**icc (3,5-cyclic adenosine monophosphate phosphodiesterase CpdA) in Pseudomonas aeruginosa [A0A0H2ZI99]**

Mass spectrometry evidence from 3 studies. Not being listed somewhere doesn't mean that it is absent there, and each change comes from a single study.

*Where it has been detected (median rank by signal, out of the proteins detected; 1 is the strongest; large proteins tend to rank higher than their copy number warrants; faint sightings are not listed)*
• pellicle biofilm | rank 930 of 1800 (1 study)
• cultured cells | rank 1700 of 2700 (3 studies, 830 to 2700)

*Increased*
• Pseudomonas aeruginosa UCBPP-PA14 cells in MOPS minimal medium; nutrient-replete growth vs 48 h nitrogen starvation: 2.4x (n=4)